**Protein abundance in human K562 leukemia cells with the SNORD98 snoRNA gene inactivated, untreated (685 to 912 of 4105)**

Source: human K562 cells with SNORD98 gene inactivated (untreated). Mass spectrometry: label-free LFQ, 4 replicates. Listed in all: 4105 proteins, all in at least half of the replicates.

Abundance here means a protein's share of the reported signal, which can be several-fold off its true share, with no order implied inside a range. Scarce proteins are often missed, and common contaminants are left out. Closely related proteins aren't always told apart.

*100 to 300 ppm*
gene_name,protein_name
ABCF2,ATP-binding cassette sub-family F member 2
ACADVL,"Very long-chain specific acyl-CoA dehydrogenase, mitochondrial"
ACIN1,Apoptotic chromatin condensation inducer in the nucleus
ACOT13,Acyl-coenzyme A thioesterase 13
ACTR2,Actin-related protein 2
ACTR3,Actin-related protein 3
ADK,Adenosine kinase
ADRM1,Proteasomal ubiquitin receptor ADRM1
ADSL,Adenylosuccinate lyase
ADSS2,Adenylosuccinate synthetase isozyme 2
ANP32E,Acidic leucine-rich nuclear phosphoprotein 32 family member E
AP2A1,AP-2 complex subunit alpha-1
APEH,Acylamino-acid-releasing enzyme
APEX1,DNA repair nuclease/redox regulator APEX1
API5,Apoptosis inhibitor 5
ARCN1,Coatomer subunit delta
ARF4,ADP-ribosylation factor 4
ARL2,ADP-ribosylation factor-like protein 2
ARPC1B,Actin-related protein 2/3 complex subunit 1B
ATP1A1,Sodium/potassium-transporting ATPase subunit alpha-1
ATP2A2,Sarcoplasmic/endoplasmic reticulum calcium ATPase 2
ATP5F1EP2/ATP5F1E,"ATP synthase subunit epsilon-like protein, mitochondrial"
BARGIN,Bargin
BCAT1,"Branched-chain-amino-acid aminotransferase, cytosolic"
BCL2L13,Bcl-2-like protein 13
BLVRA,Biliverdin reductase A
BZW2,eIF5-mimic protein 1
CAD,Multifunctional protein CAD
CARM1,Histone-arginine methyltransferase CARM1
CARS1,"Cysteine--tRNA ligase, cytoplasmic"
CCAR2,Cell cycle and apoptosis regulator protein 2
CDC42,Cell division control protein 42 homolog
CERS2,Ceramide synthase 2
CHP1,Calcineurin B homologous protein 1
CIAPIN1,Anamorsin
CNBP,CCHC-type zinc finger nucleic acid binding protein
CNDP2,Cytosolic non-specific dipeptidase
CNN2,Calponin-2
COPB2,Coatomer subunit beta'
COX5A,"Cytochrome c oxidase subunit 5A, mitochondrial"
CPOX,"Oxygen-dependent coproporphyrinogen-III oxidase, mitochondrial"
CRYZ,Quinone oxidoreductase
CTSD,Cathepsin D
CYB5R3,NADH-cytochrome b5 reductase 3
CYC1,"Cytochrome c1, heme protein, mitochondrial"
DCTN5,Dynactin subunit 5
DDB1,DNA damage-binding protein 1
DDT/DDTL,D-dopachrome decarboxylase
DDX39A,ATP-dependent RNA helicase DDX39A
DDX6,Probable ATP-dependent RNA helicase DDX6
DNAJA1,DnaJ homolog subfamily A member 1
DNAJA2,DnaJ homolog subfamily A member 2
DNAJC11,DnaJ homolog subfamily C member 11
DPH5,Diphthine methyl ester synthase
DRG1,Developmentally-regulated GTP-binding protein 1
DYNC1H1,Cytoplasmic dynein 1 heavy chain 1
ECHS1,"Enoyl-CoA hydratase, mitochondrial"
EEF1E1,Eukaryotic translation elongation factor 1 epsilon-1
EHMT1,Histone-lysine N-methyltransferase EHMT1
EIF3C/EIF3CL,Eukaryotic translation initiation factor 3 subunit C
EIF3F,Eukaryotic translation initiation factor 3 subunit F
EIF3J,Eukaryotic translation initiation factor 3 subunit J
EMD,Emerin
EPPK1,Epiplakin
FABP5,Fatty acid-binding protein 5
FAF1,FAS-associated factor 1
FDPS,Farnesyl pyrophosphate synthase
FKBP3,Peptidyl-prolyl cis-trans isomerase FKBP3
FKBP5,Peptidyl-prolyl cis-trans isomerase FKBP5
FTH1,Ferritin heavy chain
FTL,Ferritin light chain
FUBP3,Far upstream element-binding protein 3
FXR1,RNA-binding protein FXR1
GFM1,"Elongation factor G, mitochondrial"
GFPT1,Glutamine--fructose-6-phosphate aminotransferase [isomerizing] 1
GLOD4,Glyoxalase domain-containing protein 4
GLUL,Glutamine synthetase
GNAI3,Guanine nucleotide-binding protein G(i) subunit alpha-3
GNB2,Guanine nucleotide-binding protein G(I)/G(S)/G(T) subunit beta-2
GRB2,Growth factor receptor-bound protein 2
GRSF1,G-rich sequence factor 1
GSPT1,Eukaryotic peptide chain release factor GTP-binding subunit ERF3A
GTF2I,General transcription factor II-I
GTPBP4,GTP-binding protein 4
H1-10,Histone H1.10
HACD3,Very-long-chain (3R)-3-hydroxyacyl-CoA dehydratase 3
HCFC1,Host cell factor 1
HEMGN,Hemogen
HMGB3,High mobility group protein B3
HMGN2/HMGN3,Non-histone chromosomal protein HMG-17
IDH2,"Isocitrate dehydrogenase [NADP], mitochondrial"
IDH3A,"Isocitrate dehydrogenase [NAD] subunit alpha, mitochondrial"
IGF2BP3,Insulin-like growth factor 2 mRNA-binding protein 3
INCENP,Inner centromere protein
IQGAP1,Ras GTPase-activating-like protein IQGAP1
ISOC1,Isochorismatase domain-containing protein 1
KIF2C,Kinesin-like protein KIF2C
KIF5B,Kinesin-1 heavy chain
KIFC1,Kinesin-like protein KIFC1
LAMP2,Lysosome-associated membrane glycoprotein 2
LMAN1,Protein ERGIC-53
LRRC47,Leucine-rich repeat-containing protein 47
LSM2,U6 snRNA-associated Sm-like protein LSm2
LUC7L3,Luc7-like protein 3
LYAR,Cell growth-regulating nucleolar protein
LYPLA1,Acyl-protein thioesterase 1
MRTO4,mRNA turnover protein 4 homolog
MTA2,Metastasis-associated protein MTA2
MTHFD1,"C-1-tetrahydrofolate synthase, cytoplasmic"
MYH10,Myosin-10
MYH9,Myosin-9
MYL4,Myosin light chain 4
NAA10,N-alpha-acetyltransferase 10
NAA15,"N-alpha-acetyltransferase 15, NatA auxiliary subunit"
NCAPD2,Condensin complex subunit 1
NCBP1,Nuclear cap-binding protein subunit 1
NOP58,Nucleolar protein 58
NPEPPS,Puromycin-sensitive aminopeptidase
NSUN2,RNA cytosine C(5)-methyltransferase NSUN2
NUP210,Nuclear pore membrane glycoprotein 210
NUP93,Nuclear pore complex protein Nup93
NUTF2,Nuclear transport factor 2
OSTC,Oligosaccharyltransferase complex subunit OSTC
PAFAH1B2,Platelet-activating factor acetylhydrolase IB subunit alpha2
PAK2,Serine/threonine-protein kinase PAK 2
PFAS,Phosphoribosylformylglycinamidine synthase
PHPT1,14 kDa phosphohistidine phosphatase
PLCD1,"1-phosphatidylinositol 4,5-bisphosphate phosphodiesterase delta-1"
PLIN3,Perilipin-3
PMPCA,Mitochondrial-processing peptidase subunit alpha
PNN,Pinin
POLA1,DNA polymerase alpha catalytic subunit
PPAT,Amidophosphoribosyltransferase
PPIH,Peptidyl-prolyl cis-trans isomerase H
PPIL1,Peptidyl-prolyl cis-trans isomerase-like 1
PPM1G,Protein phosphatase 1G
PPP1CC,Serine/threonine-protein phosphatase PP1-gamma catalytic subunit
PSIP1,PC4 and SFRS1-interacting protein
PSMC3,26S proteasome regulatory subunit 6A
PSMC6,26S proteasome regulatory subunit 10B
PSMD13,26S proteasome non-ATPase regulatory subunit 13
PUF60,Poly(U)-binding-splicing factor PUF60
PYCR2,Pyrroline-5-carboxylate reductase 2
QPRT,Nicotinate-nucleotide pyrophosphorylase [carboxylating]
RAB14,Ras-related protein Rab-14
RAB27A,Ras-related protein Rab-27A
RAB2A,Ras-related protein Rab-2A
RAC2,Ras-related C3 botulinum toxin substrate 2
RAE1,mRNA export factor RAE1
RBM3,RNA-binding protein 3
RHOG,Rho-related GTP-binding protein RhoG
RNF213,E3 ubiquitin-protein ligase RNF213
RNPEP,Aminopeptidase B
RNPS1,RNA-binding protein with serine-rich domain 1
RPA1,Replication protein A 70 kDa DNA-binding subunit
RPA2,Replication protein A 32 kDa subunit
RPA3,Replication protein A 14 kDa subunit
RPL38,Large ribosomal subunit protein eL38
RPS29,Small ribosomal subunit protein uS14
SARNP,SAP domain-containing ribonucleoprotein
SDHB,"Succinate dehydrogenase [ubiquinone] iron-sulfur subunit, mitochondrial"
SEC13,Protein SEC13 homolog
SEC61A1,Protein transport protein Sec61 subunit alpha isoform 1
SEPTIN2,Septin-2
SEPTIN7,Septin-7
SERPINB1,Leukocyte elastase inhibitor
SF3A2,Splicing factor 3A subunit 2
SF3A3,Splicing factor 3A subunit 3
SF3B1,Splicing factor 3B subunit 1
SLC25A11,Mitochondrial 2-oxoglutarate/malate carrier protein
SLC25A13,"Electrogenic aspartate/glutamate antiporter SLC25A13, mitochondrial"
SMARCA5,SWI/SNF-related matrix-associated actin-dependent regulator of chromatin subfamily A member 5
SMCHD1,Structural maintenance of chromosomes flexible hinge domain-containing protein 1
SMS,Spermine synthase
SNRPA,U1 small nuclear ribonucleoprotein A
SNRPB2,U2 small nuclear ribonucleoprotein B''
SNRPE,Small nuclear ribonucleoprotein E
SNX1,Sorting nexin-1
SNX9,Sorting nexin-9
SOD2,"Superoxide dismutase [Mn], mitochondrial"
SORD,Sorbitol dehydrogenase
SPCS3,Signal peptidase complex subunit 3
SPN,Leukosialin
SRPK1,SRSF protein kinase 1
SRRM1,Serine/arginine repetitive matrix protein 1
SRRM2,Serine/arginine repetitive matrix protein 2
SRRT,Serrate RNA effector molecule homolog
SRSF11,Serine/arginine-rich splicing factor 11
SSR1,Translocon-associated protein subunit alpha
SSR4,Translocon-associated protein subunit delta
SUGP2,SURP and G-patch domain-containing protein 2
SUPT16H,FACT complex subunit SPT16
SURF4,Surfeit locus protein 4
TAF15,TATA-binding protein-associated factor 2N
TCEA1,Transcription elongation factor A protein 1
TCOF1,Treacle protein
TGM2,Protein-glutamine gamma-glutamyltransferase 2
THEMIS2,Protein THEMIS2
TIA1,Cytotoxic granule associated RNA binding protein TIA1
TIMM50,Mitochondrial import inner membrane translocase subunit TIM50
TMED10,Transmembrane emp24 domain-containing protein 10
TMED9,Transmembrane emp24 domain-containing protein 9
TMX1,Thioredoxin-related transmembrane protein 1
TNPO1,Transportin-1
TPP1,Tripeptidyl-peptidase 1
TRA2A,Transformer-2 protein homolog alpha
TSN,Translin
TSR1,Pre-rRNA-processing protein TSR1 homolog
TTLL12,Tubulin--tyrosine ligase-like protein 12
TUBA4A,Tubulin alpha-4A chain
TUBB2A,Tubulin beta-2A chain
TXNRD1,"Thioredoxin reductase 1, cytoplasmic"
UBA2,SUMO-activating enzyme subunit 2
UBAP2L,Ubiquitin-associated protein 2-like
UBE2K,Ubiquitin-conjugating enzyme E2 K
UBR4,E3 ubiquitin-protein ligase UBR4
UCHL5,Ubiquitin carboxyl-terminal hydrolase isozyme L5
USP10,Ubiquitin carboxyl-terminal hydrolase 10
USP48,Ubiquitin carboxyl-terminal hydrolase 48
USP5,Ubiquitin carboxyl-terminal hydrolase 5
USP7,Ubiquitin carboxyl-terminal hydrolase 7
VAPB,Vesicle-associated membrane protein-associated protein B/C
VPS35,Vacuolar protein sorting-associated protein 35
VRK1,Serine/threonine-protein kinase VRK1
XPO5,Exportin-5
YTHDF2,YTH domain-containing family protein 2
ZC3H15,Zinc finger CCCH domain-containing protein 15
ZNF207,BUB3-interacting and GLEBS motif-containing protein ZNF207